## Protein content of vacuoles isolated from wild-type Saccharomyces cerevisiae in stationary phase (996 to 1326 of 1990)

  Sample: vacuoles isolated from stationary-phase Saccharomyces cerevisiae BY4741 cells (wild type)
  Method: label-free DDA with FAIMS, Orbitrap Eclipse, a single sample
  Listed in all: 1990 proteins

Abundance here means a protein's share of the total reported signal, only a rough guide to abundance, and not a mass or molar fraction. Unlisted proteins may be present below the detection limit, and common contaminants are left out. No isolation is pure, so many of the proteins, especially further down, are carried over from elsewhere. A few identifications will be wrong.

| symbol | accession | protein name | amount (ppm) | annotated in |
| --- | --- | --- | --- | --- |
| CDC11 | P32458 | Cell division control protein 11 | 77 | membrane and bud neck |
| PTK2 | P47116 | Serine/threonine-protein kinase PTK2/STK2 | 77 | nucleus and cytoplasm |
| RCF1 | Q03713 | Respiratory supercomplex factor 1, mitochondrial | 77 | mitochondrion |
| NUP120 | P35729 | Nucleoporin NUP120 | 77 | nucleus and nuclear pore complex |
| TSC10 | P38342 | 3-ketodihydrosphingosine reductase TSC10 | 77 | endoplasmic reticulum |
| CDC12 | P32468 | Cell division control protein 12 | 77 | membrane and bud neck |
| ADH6 | Q04894 | NADP-dependent alcohol dehydrogenase 6 | 77 | cytoplasm and nucleus |
| RPA190 | P10964 | DNA-directed RNA polymerase I subunit RPA190 | 77 | nucleus and nucleolus |
| PAB1 | P04147 | Polyadenylate-binding protein, cytoplasmic and nuclear | 76 | cytoplasm and nucleus |
| RPN7 | Q06103 | 26S proteasome regulatory subunit RPN7 | 76 | nucleus |
| PXP1 | P39994 | 2-hydroxyacyl-CoA lyase | 76 | cytoplasm and peroxisome |
| MTD1 | Q02046 | Methylenetetrahydrofolate dehydrogenase [NAD(+)] | 76 | cytoplasm and nucleus |
| GUA1 | P38625 | GMP synthase [glutamine-hydrolyzing] | 76 | cytoplasm and cytosol |
| TGL5 | Q12043 | Triacylglycerol lipase 5 | 76 | lipid droplet |
| HAL5 | P38970 | Serine/threonine-protein kinase HAL5 | 76 |  |
| MIC26 | P50087 | MICOS subunit MIC26 | 75 | mitochondrion |
| AKR1 | P39010 | Palmitoyltransferase AKR1 | 75 | early endosome membrane and Golgi |
| SUS1 | Q6WNK7 | SAGA complex subunit SUS1 | 75 | nucleus and nucleoplasm |
| SUC2 | P00724 | Invertase 2 | 75 | cytoplasm and secreted |
| UBC7 | Q02159 | Ubiquitin-conjugating enzyme E2 7 | 74 | endoplasmic reticulum |
| POT1 | P27796 | 3-ketoacyl-CoA thiolase, peroxisomal | 74 | peroxisome and mitochondrion |
| TYS1 | P36421 | Tyrosine--tRNA ligase, cytoplasmic | 74 | cytoplasm and nucleus |
| CCS1 | P40202 | Superoxide dismutase 1 copper chaperone | 74 | cytoplasm and mitochondrion |
| YPL225W | Q08971 | Protein PBDC1 homolog | 74 | cytoplasm |
| SMC4 | Q12267 | Structural maintenance of chromosomes protein 4 | 74 | nucleus and cytoplasm |
| AIM29 | P36154 | Altered inheritance rate of mitochondria protein 29 | 73 | cytoplasm |
| ISC1 | P40015 | Inositol phosphosphingolipids phospholipase C | 73 | endoplasmic reticulum and mitochondrion |
| NRD1 | P53617 | Protein NRD1 | 73 | nucleus |
| GET4 | Q12125 | Golgi to ER traffic protein 4 | 73 | cytoplasm |
| PEX14 | P53112 | Peroxisomal membrane protein PEX14 | 73 | peroxisome |
| RSC1 | P53236 | Chromatin structure-remodeling complex subunit RSC1 | 72 | nucleus |
| NNR2 | P36059 | ATP-dependent (S)-NAD(P)H-hydrate dehydratase | 72 | cytoplasm |
| CDC1 | P40986 | Cell division control protein 1 | 72 | membrane |
| WHI2 | P12611 | Growth regulation protein | 72 |  |
| EMP47 | P43555 | Protein EMP47 | 72 | Golgi and endoplasmic reticulum |
| MDG1 | P53885 | Signal transduction protein MDG1 | 72 | cell membrane |
| ENT3 | P47160 | Epsin-3 | 72 | cytoplasm and Golgi |
| PFA3 | P42836 | Palmitoyltransferase PFA3 | 72 | vacuole |
| MEF1 | P25039 | Elongation factor G, mitochondrial | 72 | mitochondrion |
| GLN4 | P13188 | Glutamine--tRNA ligase | 71 |  |
| FRE8 | Q12209 | Probable ferric reductase transmembrane component 8 | 71 | membrane |
| SAY1 | P53324 | Steryl acetyl hydrolase 1 | 71 | endoplasmic reticulum |
| ZTA1 | P38230 | Probable quinone oxidoreductase | 71 |  |
| LYS20 | P48570 | Homocitrate synthase, cytosolic isozyme | 71 | cytoplasm |
| ASK10 | P48361 | Activator of SKN7 protein 10 | 71 | cytoplasm |
| YEL043W | P32618 | Uncharacterized protein YEL043W | 70 |  |
| MIC60 | P36112 | MICOS complex subunit MIC60 | 70 | mitochondrion |
| AIM45 | Q12480 | Probable electron transfer flavoprotein subunit alpha, mitochondrial | 70 | mitochondrion |
| ERG24 | P32462 | Delta(14)-sterol reductase ERG24 | 70 | membrane |
| SAM4 | Q08985 | Homocysteine S-methyltransferase 2 | 70 | cytoplasm and nucleus |
| HRR25 | P29295 | Casein kinase I homolog HRR25 | 70 | cytoplasm and nucleus |
| RPN9 | Q04062 | 26S proteasome regulatory subunit RPN9 | 70 |  |
| CHS2 | P14180 | Chitin synthase 2 | 69 | membrane |
| SPS19 | P32573 | Peroxisomal 2,4-dienoyl-CoA reductase SPS19 [(3E)-enoyl-CoA-producing] | 69 | peroxisome |
| EMC10 | Q12025 | Endoplasmic reticulum membrane protein complex subunit 10 | 69 | endoplasmic reticulum |
| PDR12 | Q02785 | ATP-dependent permease PDR12 | 69 | cell membrane |
| GDH1 | P07262 | NADP-specific glutamate dehydrogenase 1 | 69 |  |
| TUM1 | Q08686 | Thiosulfate sulfurtransferase TUM1 | 69 | mitochondrion and cytoplasm |
| HEM13 | P11353 | Oxygen-dependent coproporphyrinogen-III oxidase | 69 | cytoplasm |
| ARO3 | P14843 | Phospho-2-dehydro-3-deoxyheptonate aldolase, phenylalanine-inhibited | 69 |  |
| BRX1 | Q08235 | Ribosome biogenesis protein BRX1 | 68 | nucleus and nucleolus |
| YPR127W | Q06494 | Putative pyridoxal reductase | 68 | cytoplasm and nucleus |
| LEU1 | P07264 | 3-isopropylmalate dehydratase | 68 |  |
| RPN2 | P32565 | 26S proteasome regulatory subunit RPN2 | 68 |  |
| CIC1 | P38779 | Proteasome-interacting protein CIC1 | 68 | nucleus and nucleolus |
| KAP123 | P40069 | Importin subunit beta-4 | 68 | cytoplasm and nucleus |
| CDC33 | P07260 | Eukaryotic translation initiation factor 4E | 68 | cytoplasm and nucleus |
| RPG1 | P38249 | Eukaryotic translation initiation factor 3 subunit A | 68 | cytoplasm |
| FET3 | P38993 | Iron transport multicopper oxidase FET3 | 68 | cell membrane |
| SNX3 | Q08826 | Sorting nexin-3 | 67 | cytoplasm and Golgi |
| MAE1 | P36013 | NAD-dependent malic enzyme, mitochondrial | 67 | mitochondrion |
| ILV6 | P25605 | Acetolactate synthase small subunit, mitochondrial | 67 | mitochondrion |
| RPL23B | P0CX42 | Large ribosomal subunit protein uL14B | 67 | cytoplasm |
| HOC1 | P47124 | Putative glycosyltransferase HOC1 | 67 | Golgi |
| PIM1 | P36775 | Lon protease homolog, mitochondrial | 66 | mitochondrion |
| TIM11 | P81449 | ATP synthase subunit e, mitochondrial | 66 | mitochondrion |
| RIP1 | P08067 | Cytochrome b-c1 complex subunit Rieske, mitochondrial | 66 | mitochondrion |
| HSP31 | Q04432 | Glutathione-independent glyoxalase HSP31 | 66 | cytoplasm and p-body |
| MNN1 | P39106 | Alpha-1,3-mannosyltransferase MNN1 | 66 | Golgi |
| TIM8 | P57744 | Mitochondrial import inner membrane translocase subunit TIM8 | 66 | mitochondrion |
| GRX4 | P32642 | Monothiol glutaredoxin-4 | 66 |  |
| RER1 | P25560 | Protein RER1 | 66 | Golgi |
| FUN26 | P31381 | Nucleoside transporter FUN26 | 66 | membrane |
| TPS2 | P31688 | Trehalose-phosphatase | 66 | cytoplasm |
| PUB1 | P32588 | Nuclear and cytoplasmic polyadenylated RNA-binding protein PUB1 | 65 | cytoplasm and nucleus |
| SAC6 | P32599 | Fimbrin | 65 |  |
| PDX3 | P38075 | Pyridoxamine 5'-phosphate oxidase | 65 | mitochondrion |
| SDH7 | Q04401 | Succinate dehydrogenase assembly factor 3, mitochondrial | 65 | mitochondrion |
| ARF3 | P40994 | ADP-ribosylation factor 3 | 65 | Golgi |
| ERG5 | P54781 | C-22 sterol desaturase ERG5 | 65 | endoplasmic reticulum |
| YHR097C | P38809 | Uncharacterized protein YHR097C | 65 | cytoplasm and nucleus |
| RSM23 | Q01163 | Small ribosomal subunit protein mS29 | 65 | mitochondrion |
| YDL199C | Q12407 | Putative metabolite transport protein YDL199C | 65 | membrane |
| LST8 | P41318 | Target of rapamycin complex subunit LST8 | 64 | cell membrane and vacuole |
| FAB1 | P34756 | 1-phosphatidylinositol 3-phosphate 5-kinase FAB1 | 64 | vacuole and endosome membrane |
| GCD11 | P32481 | Eukaryotic translation initiation factor 2 subunit gamma | 64 | cytoplasm and cytosol |
| TIP20 | P33891 | Protein transport protein TIP20 | 64 | endoplasmic reticulum |
| SFA1 | P32771 | S-(hydroxymethyl)glutathione dehydrogenase | 64 | cytoplasm and mitochondrion |
| MRPL4 | P36517 | Large ribosomal subunit protein uL29m | 64 | mitochondrion |
| GFA1 | P14742 | Glutamine--fructose-6-phosphate aminotransferase [isomerizing] | 64 |  |
| ERV41 | Q04651 | ER-derived vesicles protein ERV41 | 63 | endoplasmic reticulum and Golgi |
| DLD1 | P32891 | D-lactate dehydrogenase [cytochrome] 1, mitochondrial | 63 | mitochondrion |
| MRPL24 | P36525 | Large ribosomal subunit protein bL28m | 63 | mitochondrion |
| RPN11 | P43588 | Ubiquitin carboxyl-terminal hydrolase RPN11 | 63 |  |
| UME1 | Q03010 | Transcriptional regulatory protein UME1 | 63 | cytoplasm and nucleus |
| MTC1 | P47018 | Maintenance of telomere capping protein 1 | 63 | cytoplasm and cytoplasmic vesicle |
| SCY1 | P53009 | Protein kinase-like protein SCY1 | 63 |  |
| CDC10 | P25342 | Cell division control protein 10 | 63 | membrane and bud neck |
| MRP4 | P32902 | Small ribosomal subunit protein uS2m | 62 | mitochondrion |
| KAP120 | Q02932 | Importin beta-like protein KAP120 | 62 | cytoplasm and nucleus |
| PRE9 | P23638 | Proteasome subunit alpha type-3 | 62 | cytoplasm and nucleus |
| FOX2 | Q02207 | Peroxisomal hydratase-dehydrogenase-epimerase | 62 | peroxisome |
| AIM9 | P40053 | Altered inheritance of mitochondria protein 9, mitochondrial | 62 | mitochondrion |
| ESS1 | P22696 | Peptidyl-prolyl cis-trans isomerase ESS1 | 62 | cytoplasm and nucleus |
| CAP1 | P28495 | F-actin-capping protein subunit alpha | 62 | cytoplasm and cytoskeleton |
| SER1 | P33330 | Phosphoserine aminotransferase | 61 |  |
| TSC3 | Q3E790 | Serine palmitoyltransferase-regulating protein TSC3 | 61 | endoplasmic reticulum |
| ARP8 | Q12386 | Actin-like protein ARP8 | 61 | nucleus and cytoplasm |
| YER156C | P40093 | MYG1 protein YER156C | 61 |  |
| YPR114W | Q06107 | Uncharacterized TLC domain-containing protein YPR114W | 61 | endoplasmic reticulum |
| AVT3 | P36062 | Vacuolar amino acid transporter 3 | 61 | vacuole |
| PEX30 | Q06169 | Peroxisomal membrane protein PEX30 | 61 | peroxisome |
| SEC1 | P30619 | Protein transport protein SEC1 | 61 |  |
| ARE2 | P53629 | Sterol O-acyltransferase 2 | 61 | endoplasmic reticulum |
| PCT1 | P13259 | Choline-phosphate cytidylyltransferase | 61 | membrane |
| DSL1 | P53847 | Protein transport protein DSL1 | 60 | endoplasmic reticulum |
| EMP70 | P32802 | Transmembrane 9 superfamily member 1 | 60 | endosome membrane and vacuole |
| YGL108C | P53139 | Uncharacterized protein YGL108C | 60 | cytoplasm and cytosol |
| PUF6 | Q04373 | Pumilio homology domain family member 6 | 60 | bud tip and nucleus |
| YMR027W | Q04371 | Damage-control phosphatase YMR027W | 60 |  |
| PYC1 | P11154 | Pyruvate carboxylase 1 | 60 | cytoplasm |
| HIS1 | P00498 | ATP phosphoribosyltransferase | 60 | cytoplasm |
| PAR32 | Q12515 | Protein PAR32 | 60 | cytoplasm |
| GOS1 | P38736 | Golgi SNAP receptor complex member 1 | 60 | Golgi |
| SIM1 | P40472 | Probable secreted beta-glucosidase SIM1 | 59 | secreted and cell wall |
| PRO2 | P54885 | Gamma-glutamyl phosphate reductase | 59 |  |
| GSY2 | P27472 | Glycogen [starch] synthase isoform 2 | 59 | cytoplasm and cytosol |
| ISD11 | Q6Q560 | Protein ISD11 | 59 | mitochondrion |
| TES1 | P41903 | Peroxisomal acyl-coenzyme A thioester hydrolase 1 | 59 | peroxisome |
| EOS1 | P53938 | N-glycosylation protein EOS1 | 59 | endoplasmic reticulum |
| SNF1 | P06782 | Carbon catabolite-derepressing protein kinase | 59 | cytoplasm and nucleus |
| CYC3 | P06182 | Holocytochrome-c synthase | 58 | mitochondrion |
| ACS1 | Q01574 | Acetyl-coenzyme A synthetase 1 | 58 | microsome and cytoplasm |
| LAP2 | Q10740 | Leucine aminopeptidase 2 | 58 | cytoplasm and nucleus |
| TMA17 | Q12513 | Translation machinery-associated protein 17 | 58 | cytoplasm and nucleus |
| GPD2 | P41911 | Glycerol-3-phosphate dehydrogenase [NAD(+)] 2, mitochondrial | 58 | cytoplasm and mitochondrion |
| STE2 | D6VTK4 | Pheromone alpha factor receptor | 58 | cell membrane |
| RSM7 | P47150 | Small ribosomal subunit protein uS7m | 58 | mitochondrion |
| HSP42 | Q12329 | Heat shock protein 42 | 58 |  |
| YHR045W | P38775 | Putative uncharacterized protein YHR045W | 58 | membrane |
| LRO1 | P40345 | Phospholipid:diacylglycerol acyltransferase | 58 | endoplasmic reticulum and nucleus |
| NUP170 | P38181 | Nucleoporin NUP170 | 58 | nucleus and nuclear pore complex |
| GDB1 | Q06625 | Glycogen debranching enzyme | 58 | mitochondrion and cytoplasm |
| YBR096W | P38256 | Probable thioesterase YBR096W | 57 |  |
| RAX2 | Q12465 | Bud site selection protein RAX2 | 57 | cell membrane and bud neck |
| MNN10 | P50108 | Probable alpha-1,6-mannosyltransferase MNN10 | 57 | endoplasmic reticulum and Golgi |
| RPD3 | P32561 | Histone deacetylase RPD3 | 57 | cytoplasm and nucleus |
| NUP157 | P40064 | Nucleoporin NUP157 | 57 | nucleus and nuclear pore complex |
| SYG1 | P40528 | Protein SYG1 | 57 | cell membrane |
| RPO21 | P04050 | DNA-directed RNA polymerase II subunit RPB1 | 57 | nucleus |
| TAF14 | P35189 | Transcription initiation factor TFIID subunit 14 | 57 | nucleus |
| UFE1 | P41834 | Syntaxin UFE1 | 57 | endoplasmic reticulum |
| HEK2 | P38199 | Heterogeneous nuclear rnp K-like protein 2 | 57 | cytoplasm and p-body |
| TRX1 | P22217 | Thioredoxin-1 | 57 | nucleus and cytoplasm |
| EDE1 | P34216 | EH domain-containing and endocytosis protein 1 | 56 | cytoplasm |
| TFC3 | P34111 | Transcription factor tau 138 kDa subunit | 56 | nucleus and mitochondrion |
| OSW7 | P43611 | Outer spore wall protein 7 | 56 |  |
| MCK1 | P21965 | Protein kinase MCK1 | 56 |  |
| SSM4 | P40318 | ERAD-associated E3 ubiquitin-protein ligase DOA10 | 56 | endoplasmic reticulum and nucleus |
| RPE1 | P46969 | Ribulose-phosphate 3-epimerase | 56 | cytoplasm |
| OCH1 | P31755 | Initiation-specific alpha-1,6-mannosyltransferase | 56 | endoplasmic reticulum and Golgi |
| PBN1 | P25580 | Protein PBN1 | 56 | endoplasmic reticulum |
| ENV9 | Q08651 | Probable oxidoreductase ENV9 | 56 | lipid droplet and membrane |
| LYS21 | Q12122 | Homocitrate synthase, mitochondrial | 55 | mitochondrion |
| MSS116 | P15424 | ATP-dependent RNA helicase MSS116, mitochondrial | 55 | mitochondrion |
| MES1 | P00958 | Methionine--tRNA ligase, cytoplasmic | 55 | cytoplasm |
| PNS1 | Q12412 | Protein PNS1 | 55 | cell membrane |
| YHM2 | Q04013 | Citrate/oxoglutarate carrier protein | 55 | mitochondrion |
| DYN2 | Q02647 | Dynein light chain 1, cytoplasmic | 55 | cytoplasm and cytoskeleton |
| SUR7 | P54003 | Protein SUR7 | 55 | cell membrane |
| YKL107W | P34251 | Uncharacterized oxidoreductase YKL107W | 55 | membrane |
| RPB2 | P08518 | DNA-directed RNA polymerase II subunit RPB2 | 54 | nucleus |
| YGR054W | P53235 | Eukaryotic translation initiation factor 2A | 54 |  |
| AST2 | P39945 | Protein AST2 | 54 |  |
| PEP12 | P32854 | Syntaxin PEP12 | 54 | membrane |
| DRS1 | P32892 | ATP-dependent RNA helicase DRS1 | 54 | nucleus and nucleolus |
| DGK1 | Q12382 | CTP-dependent diacylglycerol kinase 1 | 54 | endoplasmic reticulum and nucleus |
| CHD1 | P32657 | Chromo domain-containing protein 1 | 54 | nucleus |
| AVT1 | P47082 | Vacuolar amino acid transporter 1 | 54 | vacuole |
| RIB3 | Q99258 | 3,4-dihydroxy-2-butanone 4-phosphate synthase | 53 | cytoplasm and nucleus |
| TRA1 | P38811 | SAGA complex/NuA4 acetyltransferase complex subunit TRA1 | 53 | nucleus |
| ATG39 | Q06159 | Autophagy-related protein 39 | 53 | endoplasmic reticulum and preautophagosomal structure membrane |
| HAS1 | Q03532 | ATP-dependent RNA helicase HAS1 | 53 | nucleus and nucleolus |
| MYO2 | P19524 | Myosin-2 | 53 | bud neck and bud tip |
| FIS1 | P40515 | Mitochondrial fission 1 protein | 52 | mitochondrion |
| DCS2 | Q12123 | Inactive diphosphatase DCS2 | 52 | cytoplasm and perinuclear region |
| DUF1 | Q99247 | DUB-associated factor 1 | 52 | cytoplasm |
| YDR338C | Q05497 | Uncharacterized transporter YDR338C | 52 | membrane |
| PPZ1 | P26570 | Serine/threonine-protein phosphatase PP-Z1 | 52 |  |
| CRM1 | P30822 | Exportin-1 | 52 | nucleus and cytoplasm |
| PIB1 | Q06651 | E3 ubiquitin-protein ligase PIB1 | 52 | endosome membrane and vacuole |
| NOP15 | P53927 | Ribosome biogenesis protein 15 | 52 | cytoplasm and nucleus |
| PRE6 | P40303 | Proteasome subunit alpha type-4 | 51 | cytoplasm and nucleus |
| RPC19 | P28000 | DNA-directed RNA polymerases I and III subunit RPAC2 | 51 | nucleus and nucleolus |
| FCY1 | Q12178 | Cytosine deaminase | 51 | cytoplasm and nucleus |
| NNR1 | P40165 | NAD(P)H-hydrate epimerase | 51 | cytoplasm and mitochondrion |
| NPR2 | P39923 | Nitrogen permease regulator 2 | 51 | vacuole |
| RTG2 | P32608 | Retrograde regulation protein 2 | 51 |  |
| HRD3 | Q05787 | ERAD-associated E3 ubiquitin-protein ligase component HRD3 | 51 | endoplasmic reticulum |
| SUP35 | P05453 | Eukaryotic peptide chain release factor GTP-binding subunit | 51 | cytoplasm |
| GRX1 | P25373 | Glutaredoxin-1 | 51 | cytoplasm and nucleus |
| GPI11 | Q06636 | Glycosylphosphatidylinositol anchor biosynthesis protein 11 | 51 | endoplasmic reticulum |
| NOG1 | Q02892 | Nucleolar GTP-binding protein 1 | 51 | nucleus and nucleolus |
| PRT1 | P06103 | Eukaryotic translation initiation factor 3 subunit B | 50 | cytoplasm |
| MRP8 | P35719 | Uncharacterized protein MRP8 | 50 | cytoplasm |
| STH1 | P32597 | Nuclear protein STH1/NPS1 | 50 | nucleus |
| LNP1 | P38878 | Endoplasmic reticulum junction formation protein lunapark | 50 | endoplasmic reticulum |
| SRO9 | P25567 | RNA-binding protein SRO9 | 50 | cytoplasm |
| TAF6 | P53040 | SAGA complex/transcription factor TFIID complex subunit TAF6 | 50 | nucleus and cytoplasm |
| RPL37B | P51402 | Large ribosomal subunit protein eL37B | 50 | cytoplasm |
| DGA1 | Q08650 | Diacylglycerol O-acyltransferase 1 | 49 | lipid droplet and endoplasmic reticulum |
| ISW1 | P38144 | ISWI chromatin-remodeling complex ATPase ISW1 | 49 | nucleus |
| ATG21 | Q02887 | Autophagy-related protein 21 | 49 | cytoplasm and vacuole |
| NUP116 | Q02630 | Nucleoporin NUP116/NSP116 | 49 | nucleus and nuclear pore complex |
| IES6 | P32617 | Chromatin-remodeling complex subunit IES6 | 49 | nucleus |
| NIF3 | P53081 | NGG1-interacting factor 3 | 48 | mitochondrion |
| FCY2 | P17064 | Purine-cytosine permease FCY2 | 48 | membrane |
| YOS9 | Q99220 | Protein OS-9 homolog | 48 | endoplasmic reticulum |
| MXR1 | P40029 | Peptide methionine sulfoxide reductase | 48 |  |
| GCV3 | P39726 | Glycine cleavage system H protein, mitochondrial | 48 | mitochondrion |
| MST28 | P39552 | Multicopy suppressor of SEC21 protein 28 | 48 | endoplasmic reticulum and Golgi |
| ARC18 | Q05933 | Actin-related protein 2/3 complex subunit 3 | 48 | cytoplasm and cytoskeleton |
| POM34 | Q12445 | Nucleoporin POM34 | 48 | nucleus and nuclear pore complex |
| LEU9 | Q12166 | 2-isopropylmalate synthase 2, mitochondrial | 48 | mitochondrion |
| ERG3 | P32353 | Delta(7)-sterol 5(6)-desaturase ERG3 | 48 | endoplasmic reticulum |
| SEG1 | Q04279 | Eisosome protein SEG1 | 47 | cell membrane |
| RPB11 | P38902 | DNA-directed RNA polymerase II subunit RPB11 | 47 | nucleus |
| DLD2 | P46681 | D-2-hydroxyglutarate--pyruvate transhydrogenase DLD2 | 47 | mitochondrion |
| ICL1 | P28240 | Isocitrate lyase | 47 | cytoplasm and secreted |
| NEW1 | Q08972 | [NU+] prion formation protein 1 | 47 | cytoplasm and nucleus |
| ARF1 | P11076 | ADP-ribosylation factor 1 | 47 | Golgi |
| CNM67 | P53865 | Chaotic nuclear migration protein 67 | 47 | cytoplasm and cytoskeleton |
| CCT4 | P39078 | T-complex protein 1 subunit delta | 47 | cytoplasm |
| KTR1 | P27810 | Alpha-1,2 mannosyltransferase KTR1 | 47 | Golgi |
| SMY1 | P32364 | Kinesin-related protein SMY1 | 47 | cytoplasm and cytoskeleton |
| YIF1 | P53845 | Protein transport protein YIF1 | 47 | endoplasmic reticulum and Golgi |
| ATG33 | Q06485 | Autophagy-related protein 33 | 47 | mitochondrion |
| HTS1 | P07263 | Histidine--tRNA ligase, mitochondrial | 46 | cytoplasm and mitochondrion |
| PRM8 | P53174 | Pheromone-regulated membrane protein 8 | 46 | membrane and endoplasmic reticulum |
| NIP7 | Q08962 | 60S ribosome subunit biogenesis protein NIP7 | 46 | cytoplasm and nucleus |
| VLD1 | P40570 | Vacuole localized DSC protein 1 | 46 | vacuole |
| ERO1 | Q03103 | Endoplasmic oxidoreductin-1 | 46 | endoplasmic reticulum |
| RPO26 | P20435 | DNA-directed RNA polymerases I, II, and III subunit RPABC2 | 46 | cytoplasm and nucleus |
| GLO3 | P38682 | ADP-ribosylation factor GTPase-activating protein GLO3 | 46 | Golgi |
| GBP2 | P25555 | Serine/arginine (SR)-type shuttling mRNA binding protein GBP2 | 46 | cytoplasm and nucleus |
| RKI1 | Q12189 | Ribose-5-phosphate isomerase | 46 |  |
| ACO2 | P39533 | Homocitrate dehydratase, mitochondrial | 46 | mitochondrion |
| EPS1 | P40557 | ER-retained PMA1-suppressing protein 1 | 46 | endoplasmic reticulum |
| PRP43 | P53131 | Pre-mRNA-splicing factor ATP-dependent RNA helicase PRP43 | 46 | nucleus |
| BNA4 | P38169 | Kynurenine 3-monooxygenase | 46 | mitochondrion |
| SSE2 | P32590 | Heat shock protein homolog SSE2 | 46 |  |
| TPK3 | P05986 | cAMP-dependent protein kinase type 3 | 46 |  |
| APA1 | P16550 | Protein APA1 | 45 | cytoplasm and nucleus |
| RAP1 | P11938 | DNA-binding protein RAP1 | 45 | nucleus and chromosome |
| RFA1 | P22336 | Replication factor A protein 1 | 45 | nucleus |
| YPT10 | P38146 | GTP-binding protein YPT10 | 45 | cell membrane and vesicle |
| PMT3 | P47190 | Dolichyl-phosphate-mannose--protein mannosyltransferase 3 | 45 | endoplasmic reticulum |
| FSF1 | Q12029 | Sideroflexin FSF1 | 45 | mitochondrion |
| RLI1 | Q03195 | Translation initiation factor RLI1 | 45 | cytoplasm and nucleus |
| URA6 | P15700 | Uridylate kinase | 45 | cytoplasm and nucleus |
| FRE7 | Q12333 | Ferric/cupric reductase transmembrane component 7 | 45 | cell membrane |
| ERP5 | P38819 | Protein ERP5 | 45 | endoplasmic reticulum |
| MSO1 | P53604 | Protein MSO1 | 45 |  |
| YTA7 | P40340 | ATPase histone chaperone YTA7 | 45 | chromosome and centromere |
| CBP3 | P21560 | Protein CBP3, mitochondrial | 44 | mitochondrion |
| RLP7 | P40693 | Ribosome biogenesis protein RLP7 | 44 | nucleus and nucleolus |
| YTM1 | Q12024 | Ribosome biogenesis protein YTM1 | 44 | nucleus and nucleolus |
| MTL1 | P53214 | Protein MTL1 | 44 | membrane |
| TIF35 | Q04067 | Eukaryotic translation initiation factor 3 subunit G | 44 | cytoplasm |
| SYN8 | P31377 | Syntaxin-8 | 44 | endosome membrane |
| AMD1 | P15274 | AMP deaminase | 44 |  |
| TOR2 | P32600 | Serine/threonine-protein kinase TOR2 | 44 | cell membrane and vacuole |
| NFS1 | P25374 | Cysteine desulfurase, mitochondrial | 44 | mitochondrion |
| APT1 | P49435 | Adenine phosphoribosyltransferase 1 | 44 | cytoplasm and nucleus |
| UBC9 | P50623 | SUMO-conjugating enzyme UBC9 | 44 | nucleus |
| NSG2 | P53898 | Protein NSG2 | 44 | endoplasmic reticulum |
| BNA1 | P47096 | 3-hydroxyanthranilate 3,4-dioxygenase | 44 | cytoplasm and nucleus |
| NPP1 | P25353 | Ectonucleotide pyrophosphatase/phosphodiesterase 1 | 44 | membrane |
| MIC27 | P50945 | MICOS complex subunit MIC27 | 44 | mitochondrion |
| RBD2 | Q12270 | Rhomboid-type serine protease 2 | 43 | Golgi |
| DEF1 | P35732 | RNA polymerase II degradation factor 1 | 43 | cytoplasm and nucleus |
| BDH1 | P39714 | (R,R)-butanediol dehydrogenase | 43 | cytoplasm |
| PRE4 | P30657 | Proteasome subunit beta type-7 | 43 | cytoplasm and nucleus |
| MAS2 | P11914 | Mitochondrial-processing peptidase subunit alpha | 43 | mitochondrion |
| ALE1 | Q08548 | Lysophospholipid acyltransferase | 42 | endoplasmic reticulum |
| SEC20 | P28791 | Protein transport protein SEC20 | 42 | endoplasmic reticulum |
| IST1 | P53843 | Vacuolar protein sorting-associated protein IST1 | 42 | cytoplasm and endosome |
| RHO4 | Q00246 | GTP-binding protein RHO4 | 42 | cell membrane |
| NCL1 | P38205 | Multisite-specific tRNA:(cytosine-C(5))-methyltransferase | 42 | nucleus and nucleolus |
| MRPL13 | Q02204 | Large ribosomal subunit protein mL50 | 42 | mitochondrion |
| AIM2 | P39721 | Protein AIM2 | 42 | cytoplasm |
| MVD1 | P32377 | Diphosphomevalonate decarboxylase | 42 |  |
| GAB1 | P41733 | GPI transamidase component GAB1 | 42 | endoplasmic reticulum |
| COX2 | P00410 | Cytochrome c oxidase subunit 2 | 42 | mitochondrion |
| PUS7 | Q08647 | Multisubstrate pseudouridine synthase 7 | 42 | nucleus and cytoplasm |
| EMC3 | P36039 | ER membrane protein complex subunit 3 | 42 | endoplasmic reticulum |
| EGH1 | P40566 | Ergosteryl-beta-glucosidase | 42 | cytoplasm and cytosol |
| RSC6 | P25632 | Chromatin structure-remodeling complex protein RSC6 | 42 | nucleus |
| NTH1 | P32356 | Cytosolic neutral trehalase | 42 | cytoplasm |
| CNE1 | P27825 | Calnexin homolog | 41 | endoplasmic reticulum |
| CAP2 | P13517 | F-actin-capping protein subunit beta | 41 | cytoplasm and cytoskeleton |
| NPT1 | P39683 | Nicotinate phosphoribosyltransferase | 41 | cytoplasm and nucleus |
| RPN8 | Q08723 | 26S proteasome regulatory subunit RPN8 | 41 |  |
| HSV2 | P50079 | SVP1-like protein 2 | 41 | endosome membrane and prevacuolar compartment membrane |
| SUP45 | P12385 | Eukaryotic peptide chain release factor subunit 1 | 41 | cytoplasm |
| DCS1 | Q06151 | m7GpppX diphosphatase | 41 | cytoplasm and perinuclear region |
| NPR3 | P38742 | Nitrogen permease regulator 3 | 41 | vacuole |
| CBP6 | P07253 | Cytochrome B pre-mRNA-processing protein 6 | 41 | mitochondrion |
| AHA1 | Q12449 | Hsp90 co-chaperone AHA1 | 41 | cytoplasm |
| YMR315W | Q04869 | Uncharacterized protein YMR315W | 40 |  |
| RFC2 | P40348 | Replication factor C subunit 2 | 40 | nucleus |
| NUP192 | P47054 | Nucleoporin NUP192 | 40 | nucleus and nuclear pore complex |
| TFB1 | P32776 | General transcription and DNA repair factor IIH subunit TFB1 | 40 | nucleus |
| PFY1 | P07274 | Profilin | 40 | cytoplasm and cytoskeleton |
| SPT6 | P23615 | Transcription elongation factor SPT6 | 40 | nucleus and chromosome |
| LAS21 | P40367 | GPI ethanolamine phosphate transferase 2 | 40 | endoplasmic reticulum |
| ALT1 | P52893 | Alanine aminotransferase, mitochondrial | 40 | mitochondrion |
| YOR1 | P53049 | Oligomycin resistance ATP-dependent permease YOR1 | 40 | cell membrane |
| KIN1 | P13185 | Serine/threonine protein kinase KIN1 | 40 | cytoplasm and cell membrane |
| SEA4 | P38164 | SEH-associated protein 4 | 40 | cytoplasm and vacuole |
| RSC9 | Q03124 | Chromatin structure-remodeling complex subunit RSC9 | 40 | nucleus |